Equus caballus DCUN1D1 (DCN1, defective in cullin neddylation 1, domain containing 1)

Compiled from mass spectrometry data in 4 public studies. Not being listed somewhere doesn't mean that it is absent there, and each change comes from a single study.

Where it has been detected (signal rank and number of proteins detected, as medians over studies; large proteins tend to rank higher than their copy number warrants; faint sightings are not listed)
myofibroblasts	no. 1500 of 3200 (1 study)
right atrium	no. 1900 of 3900 (2 studies, 1100 to 2600)
left ventricle	no. 1900 of 3600 (2 studies, 1100 to 2700)
left atrium	no. 2000 of 3800 (2 studies, 1200 to 2900)
right ventricle	no. 2700 of 4600 (1 study)
superficial digital flexor tendon	no. 2700 of 4600 (1 study)